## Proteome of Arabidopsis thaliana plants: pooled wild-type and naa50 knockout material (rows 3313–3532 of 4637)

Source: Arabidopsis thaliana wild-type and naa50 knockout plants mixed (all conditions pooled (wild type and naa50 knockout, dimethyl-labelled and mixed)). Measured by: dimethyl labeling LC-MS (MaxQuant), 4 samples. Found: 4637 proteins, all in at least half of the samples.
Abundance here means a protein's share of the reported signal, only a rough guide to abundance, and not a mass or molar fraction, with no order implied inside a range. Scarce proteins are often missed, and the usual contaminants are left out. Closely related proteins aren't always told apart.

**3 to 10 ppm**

| gene | accession | protein |
| --- | --- | --- |
| 5MAT | Q9LJB4 | Malonyl-CoA:anthocyanidin 5-O-glucoside-6''-O-malonyltransferase |
| ABCC3 | Q9LK64 | ABC transporter C family member 3 |
| AHL14 | A1L4X7 | AT-hook motif nuclear-localized protein 14 |
| AKR4C9 | Q0PGJ6 | NADPH-dependent aldo-keto reductase, chloroplastic |
| ALAAT2 | Q9LDV4 | Alanine aminotransferase 2, mitochondrial |
| APA3 | Q9XEC4 | Aspartic proteinase A3 |
| APC1 | Q9FLS8 | Calcium-dependent mitochondrial ATP-magnesium/phosphate carrier protein 1 |
| ARD3/ARD2 | Q8W108 | Acireductone dioxygenase 3 |
| At1g03400 | Q94A78 | 1-aminocyclopropane-1-carboxylate oxidase homolog 4 |
| At1g04350 | P93824 | 1-aminocyclopropane-1-carboxylate oxidase homolog 6 |
| At1g04680 | Q940Q1 | Probable pectate lyase 1 |
| At1g05150 | O23052 | Uncharacterized TPR repeat-containing protein At1g05150 |
| At1g05320 | AT1G05320 | Uncharacterized protein At1g05320 |
| At1g07990 | AT1G07990 | Uncharacterized protein At1g07990 |
| At1g10490 | Q9XIK4 | RNA cytidine acetyltransferase 1 |
| At1g10580 | AT1G10580 | Pre-mRNA-processing factor 17 |
| At1g14650 | Q8RXF1 | Probable splicing factor 3A subunit 1 |
| At1g15200 | AT1G15200 | Pinin/SDK/MemA protein domain-containing protein |
| At1g16860 | Q9FZ45 | Uncharacterized membrane protein At1g16860 |
| At1g32160 | AT1G32160 | At1g32160/F3C3_6 |
| At1g48460 | AT1G48460 | Uncharacterized protein |
| At1g52670 | AT1G52670 | BCCP-Like Protein 1 |
| At1g53760 | AT1G53760 | (thale cress) hypothetical protein |
| At1g54610 | Q9ZVM9 | Probable serine/threonine-protein kinase At1g54610 |
| At1g56423 | AT1G56423 | Uncharacterized protein |
| At1g60000 | AT1G60000 | AT1G60000 protein |
| At1g63010 | Q2V4F9 | SPX domain-containing membrane protein At1g63010 |
| At1g64500 | AT1G64500 | F1N19.7 |
| At1g64760 | Q6NKW9 | Glucan endo-1,3-beta-glucosidase 8 |
| AT1G64950 | AT1G64950 | cytochrome P450, family 89, subfamily A, polypeptide 5 |
| At1g65220 | AT1G65220 | W2 domain-containing protein |
| At1g66070 | AT1G66070 | Eukaryotic translation initiation factor 3 subunit J |
| At1g66940 | AT1G66940 | non-specific serine/threonine protein kinase |
| At1g67350 | AT1G67350 | At1g67350 |
| At1g68680 | AT1G68680 | At1g68680 |
| At1g73390 | AT1G73390 | At1g73390 |
| At2g20280 | Q9SK74 | Zinc finger CCCH domain-containing protein 21 |
| At2g22400 | AT2G22400 | Uncharacterized protein At2g22400 |
| At2g25800 | AT2G25800 | (thale cress) hypothetical protein |
| At2g31800 | AT2G31800 | Protein kinase domain-containing protein |
| At2g34810 | O64745 | Berberine bridge enzyme-like 16 |
| At2g34970 | AT2G34970 | Translation initiation factor eIF2B subunit epsilon |
| At2g36290 | AT2G36290 | Alpha/beta-Hydrolases superfamily protein |
| At2g37990 | Q9SH88 | Ribosome biogenesis regulatory protein homolog |
| At2g45640 | O64644 | Histone deacetylase complex subunit SAP18 |
| At3g01130 | AT3G01130 | ATP synthase E chain |
| At3g02740 | AT3G02740 | Peptidase A1 domain-containing protein |
| At3g02770 | Q9M8R9 | Putative 4-hydroxy-4-methyl-2-oxoglutarate aldolase 1 |
| AT3G04710 | AT3G04710 | tetratricopeptide repeat 10 |
| At3g05625 | AT3G05625 | At3g05625 |
| At3g07320 | AT3G07320 | glucan endo-1,3-beta-D-glucosidase |
| At3g11780 | AT3G11780 | MD-2-related lipid recognition domain-containing protein / ML domain-containing protein |
| At3g13410 | AT3G13410 | 2-C-methyl-D-erythritol 4-phosphate cytidylyltransferase |
| At3g14620 | AT3G14620 | cytochrome P450, family 72, subfamily A, polypeptide 8 |
| At3g15450 | AT3G15450 | Aluminum induced protein with YGL and LRDR motifs |
| At3g19990 | AT3G19990 | Uncharacterized protein At3g19990 |
| At3g22850 | AT3G22850 | (thale cress) hypothetical protein |
| AT3G22950.2 | AT3G22950.2 | ADP-ribosylation factor C1 |
| At3g26380 | AT3G26380 | Alpha-galactosidase |
| At3g28720 | AT3G28720 | (thale cress) hypothetical protein |
| At3g32930 | AT3G32930 | 6,7-dimethyl-8-ribityllumazine synthase |
| At3g51330 | AT3G51330 | Eukaryotic aspartyl protease family protein |
| At3g51660 | AT3G51660 | LS1-like protein |
| At3g56060 | AT3G56060 | Glucose-methanol-choline oxidoreductase N-terminal domain-containing protein |
| At3g57470 | F4J3D9 | Insulin-degrading enzyme-like 2 |
| At3g59980 | AT3G59980 | (thale cress) hypothetical protein |
| At3g60340 | AT3G60340 | Palmitoyl-protein thioesterase 1 |
| At3g62820 | AT3G62820 | Pectinesterase inhibitor domain-containing protein |
| At4g02360 | AT4G02360 | T14P8.17 |
| At4g05090 | Q9M0Y6 | Putative 3'(2'),5'-bisphosphate nucleotidase, mitochondrial |
| At4g13720 | Q8L968 | Inosine triphosphate pyrophosphatase |
| At4g14360 | Q93YV7 | Probable methyltransferase PMT3 |
| At4g14930 | AT4G14930 | (thale cress) hypothetical protein |
| At4g16180 | AT4G16180 | Uncharacterized protein |
| At4g27740 | Q2V3E2 | Protein yippee-like At4g27740 |
| At4g28480 | AT4G28480 | DNAJ heat shock family protein |
| At4g35360 | AT4G35360 | Pantothenate kinase |
| At4g36680 | Q9M065 | Small ribosomal subunit protein mL103 (rPPR7) |
| At5g04420 | AT5G04420 | Acyl-CoA-binding domain-containing protein |
| At5g05670 | AT5G05670 | Signal recognition particle receptor subunit beta |
| AT5G06110 | AT5G06110 | gonidialess A/Zuotin related factor A1 |
| AT5G08450.3 | AT5G08450.3 | Histone Deacetylation Complex 1,RXT3-like |
| At5g11680 | AT5G11680 | Classical AGP protein |
| At5g12410 | AT5G12410 | THUMP domain-containing protein |
| At5g13200 | Q9LYV6 | GEM-like protein 5 |
| At5g13560 | AT5G13560 | At5g13560 |
| At5g14105 | AT5G14105 | Transmembrane protein |
| At5g15980 | Q8LPF1 | Small ribosomal subunit protein mS81 (rPPR8) |
| At5g19860 | AT5G19860 | Uncharacterized protein |
| AT5G22340.1 | AT5G22340.1 |  |
| At5g23250 | Q8LAD2 | Succinate--CoA ligase [ADP-forming] subunit alpha-2, mitochondrial |
| At5g40190 | AT5G40190 | RNA ligase/cyclic nucleotide phosphodiesterase family protein |
| AT5G41960.1 | AT5G41960.1 |  |
| At5g42220 | AT5G42220 | AT5g42220/K5J14_2 |
| At5g43440 | Q9LSW7 | 1-aminocyclopropane-1-carboxylate oxidase homolog 9 |
| At5g46420 | AT5G46420 | Uncharacterized protein At5g46420 |
| At5g49930 | AT5G49930 | embryo defective 1441 |
| AT5G53860 | AT5G53860 | embryo defective 2737,EMBRYO DEFECTIVE 64 |
| AT5G54870.1 | AT5G54870.1 |  |
| At5g58410 | Q9FGI1 | E3 ubiquitin-protein ligase listerin |
| AT5G63040.2 | AT5G63040.2 |  |
| AT5G63060.2 | AT5G63060.2 |  |
| At5g66470 | Q8VZ74 | GTPase ERA-like, chloroplastic |
| ATJ15 | Q9ZSY2 | Chaperone protein dnaJ 15 |
| AXR1 | P42744 | NEDD8-activating enzyme E1 regulatory subunit AXR1 |
| BCAT2 | Q9M439 | Branched-chain-amino-acid aminotransferase 2, chloroplastic |
| BCHC2 | F4IG73 | BEACH domain-containing protein C2 |
| BPA1 | Q9LFD5 | Binding partner of ACD11 1 |
| CALS10 | Q9SJM0 | Callose synthase 10 |
| CCT6B | Q8L7N0 | T-complex protein 1 subunit zeta 2 |
| ChlADR2 | Q9SQR2 | NADPH-dependent aldehyde reductase 2, chloroplastic |
| CLPB4 | Q8VYJ7 | Chaperone protein ClpB4, mitochondrial |
| COG1 | Q9FFF3 | Conserved oligomeric Golgi complex subunit 1 |
| CPA | Q8VYF5 | N-carbamoylputrescine amidase |
| CPK1 | Q06850 | Calcium-dependent protein kinase 1 |
| CPK10 | Q9M9V8 | Calcium-dependent protein kinase 10 |
| CSN7 | Q94JU3 | COP9 signalosome complex subunit 7 |
| CTPA1 | F4KHG6 | Carboxyl-terminal-processing peptidase 1, chloroplastic |
| CTPA2 | O23614 | Carboxyl-terminal-processing peptidase 2, chloroplastic |
| CuAOzeta | Q8L866 | Amine oxidase [copper-containing] zeta, peroxisomal |
| CXXS1 | Q8LDI5 | Thioredoxin-like protein CXXS1 |
| CYP81F2 | Q9LVD6 | Cytochrome P450 81F2 |
| D14 | Q9SQR3 | Strigolactone esterase D14 |
| DHNAT1 | Q9SX65 | 1,4-dihydroxy-2-naphthoyl-CoA thioesterase 1 |
| DJ1F | Q9M1G8 | DJ-1 protein homolog F |
| DSK2B | Q9SII8 | Ubiquitin domain-containing protein DSK2b |
| EIF4B1 | Q9LIN5 | Eukaryotic translation initiation factor 4B1 |
| EMB1187 | O81024 | Probable ethanolamine kinase |
| ENT1 | Q8VXY7 | Equilibrative nucleotide transporter 1 |
| FACT | Q9FFQ7 | Fatty alcohol:caffeoyl-CoA acyltransferase |
| FAP3 | Q9C8L2 | Fatty-acid-binding protein 3, chloroplastic |
| FTSH4 | O80983 | ATP-dependent zinc metalloprotease FTSH 4, mitochondrial |
| FTSHI4 | F4KF14 | Probable inactive ATP-dependent zinc metalloprotease FTSHI 4, chloroplastic |
| FTSZ2-2 | Q9LXJ0 | Cell division protein FtsZ homolog 2-2, chloroplastic |
| FUC1 | Q8GW72 | Alpha-L-fucosidase 1 |
| GFA2 | Q8GWW8 | Chaperone protein dnaJ GFA2, mitochondrial |
| GPA1 | P18064 | Guanine nucleotide-binding protein alpha-1 subunit |
| GSTU1 | Q9ZW30 | Glutathione S-transferase U1 |
| HIPP26 | Q9SZN7 | Heavy metal-associated isoprenylated plant protein 26 |
| HISN7 | Q6NPM8 | Bifunctional phosphatase IMPL2, chloroplastic |
| HY2 | Q9SR43 | Phytochromobilin:ferredoxin oxidoreductase, chloroplastic |
| IAR1 | Q9M647 | IAA-alanine resistance protein 1 |
| IQD28 | Q8GZ87 | Protein IQ-DOMAIN 28 |
| KIN12D | Q27IK6 | Kinesin-like protein KIN-12D |
| KIN14B | Q9FKP4 | Kinesin-like protein KIN-14B |
| KLCR1 | O81629 | Protein KINESIN LIGHT CHAIN-RELATED 1 |
| KOR | Q38890 | Endoglucanase 25 |
| KTI12 | Q9LMH0 | Protein KTI12 homolog |
| LIP2P | Q948J9 | Octanoyltransferase LIP2p, chloroplastic |
| LON2 | O64948 | Lon protease homolog 2, peroxisomal |
| LRX5 | Q9SN46 | Leucine-rich repeat extensin-like protein 5 |
| LTO1 | Q8L540 | Thiol-disulfide oxidoreductase LTO1 |
| MAP1D | Q9FV50 | Methionine aminopeptidase 1D, chloroplastic/mitochondrial |
| MBD11 | Q9LW00 | Methyl-CpG-binding domain-containing protein 11 |
| MBP1 | Q9SAV0 | Myrosinase-binding protein 1 |
| Mge2 | Q8LB47 | GrpE protein homolog 2, mitochondrial |
| MNS2 | Q8H116 | Mannosyl-oligosaccharide 1,2-alpha-mannosidase MNS2 |
| MOR1 | Q94FN2 | Protein MOR1 |
| MORC5/MORC2 | F4K2G3 | Protein MICRORCHIDIA 5 |
| MSRA3/MSRA1 | Q9LY14 | Peptide methionine sulfoxide reductase A3 |
| NADKC | Q0WUY1 | Calmodulin calcium-dependent NAD kinase |
| NAGLU | Q9FNA3 | Alpha-N-acetylglucosaminidase |
| NCER2 | Q304B9 | Neutral ceramidase 2 |
| ndhO | Q9S829 | NAD(P)H-quinone oxidoreductase subunit O, chloroplastic |
| NIT4 | P46011 | Bifunctional nitrilase/nitrile hydratase NIT4 |
| NMT3 | Q9C6B9 | Phosphoethanolamine N-methyltransferase 3 |
| NRPB1 | P18616 | DNA-directed RNA polymerase II subunit RPB1 |
| NTR1 | Q39243 | Thioredoxin reductase 1, mitochondrial |
| ORP3B | Q9SR33 | Oxysterol-binding protein-related protein 3B |
| PATROL1 | Q8RX56 | Protein unc-13 homolog |
| PCMP-H66 | Q9ZQE5 | Pentatricopeptide repeat-containing protein At2g15690, mitochondrial |
| PDLP3 | O22784 | Plasmodesmata-located protein 3 |
| PER33 | P24101 | Peroxidase 33 |
| PER44 | Q93V93 | Peroxidase 44 |
| PER49 | O23237 | Peroxidase 49 |
| PGL5 | Q8LEV7 | Probable 6-phosphogluconolactonase 5 |
| PHOS34 | Q8L4N1 | Universal stress protein PHOS34 |
| PIN3 | Q9S7Z8 | Auxin efflux carrier component 3 |
| PRA1D | P93829 | PRA1 family protein D |
| PSD3 | A4GNA8 | Phosphatidylserine decarboxylase proenzyme 3 |
| RABA5A | Q9FGK5 | Ras-related protein RABA5a |
| RBL19 | Q8LF05 | Rhomboid-like protein 19 |
| RBP47A/RBP47C/RBP47C' | F4I3B3 | Polyadenylate-binding protein RBP47A |
| REC3 | F4HZK4 | Protein REDUCED CHLOROPLAST COVERAGE 3 |
| RFNR1 | Q9M0V6 | Ferredoxin--NADP reductase, root isozyme 1, chloroplastic |
| RH20 | Q9C718 | DEAD-box ATP-dependent RNA helicase 20 |
| RH21 | P93008 | DEAD-box ATP-dependent RNA helicase 21 |
| RNS2 | P42814 | Ribonuclease 2 |
| RPL35C | Q9M3D2 | Large ribosomal subunit protein uL29x |
| RPL7A | Q9SAI5 | Large ribosomal subunit protein uL30z |
| RPN2B | Q9MAT0 | 26S proteasome non-ATPase regulatory subunit 1 homolog B |
| RTNLB5 | O82352 | Reticulon-like protein B5 |
| RTNLB8 | Q9SS37 | Reticulon-like protein B8 |
| RUB2/RUB1/UBQ3 | Q8RUC6 | Ubiquitin-NEDD8-like protein RUB2 |
| RZ1C | Q8RWN5 | Glycine-rich RNA-binding protein RZ1C |
| SAC9 | Q7XZU0 | Probable phosphoinositide phosphatase SAC9 |
| SDR3a/SDR5 | O80713 | Short-chain dehydrogenase reductase 3a |
| SGT1B | Q9SUT5 | Protein SGT1 homolog B |
| SNAT2 | Q9C666 | GCN5-related N-acetyltransferase 1, chloroplastic |
| SNX2A | Q8L5Z7 | Sorting nexin 2A |
| SOT11 | Q8RV79 | Cytosolic sulfotransferase 11 |
| SSRP1 | Q05153 | FACT complex subunit SSRP1 |
| STR4A | Q56XR7 | Rhodanese-like domain-containing protein 4A, chloroplastic |
| TGD3 | Q9AT00 | Protein TRIGALACTOSYLDIACYLGLYCEROL 3, chloroplastic |
| THO2 | F4IAT2 | THO complex subunit 2 |
| TIM8 | Q9XGY4 | Mitochondrial import inner membrane translocase subunit TIM8 |
| UGT86A1 | Q9SJL0 | UDP-glycosyltransferase 86A1 |
| UGT89A2 | Q9LZD8 | UDP-glycosyltransferase 89A2 |
| UKL3/UKL5 | Q8VYB2 | Uridine kinase-like protein 3 |
| VIP6 | B5X0I6 | Protein CTR9 homolog |
| VPS20.2 | Q9FY89 | Vacuolar protein sorting-associated protein 20 homolog 2 |
| VPS9A | Q9LT31 | Vacuolar protein sorting-associated protein 9A |
| WCRKC2 | Q8VZT6 | Thioredoxin-like 3-2, chloroplastic |
| WLIM2B | Q9M047 | LIM domain-containing protein WLIM2b |
| XI-2 | Q9LKB9 | Myosin-6 |
| XRN3 | Q9FQ03 | 5'-3' exoribonuclease 3 |
| XTH18/XTH19/XTH17 | Q9M0D2 | Probable xyloglucan endotransglucosylase/hydrolase protein 18 |
| XTH6 | Q8LF99 | Probable xyloglucan endotransglucosylase/hydrolase protein 6 |
| XXT2 | O22775 | Xyloglucan 6-xylosyltransferase 2 |
| YSL6 | Q6R3K6 | Probable metal-nicotianamine transporter YSL6 |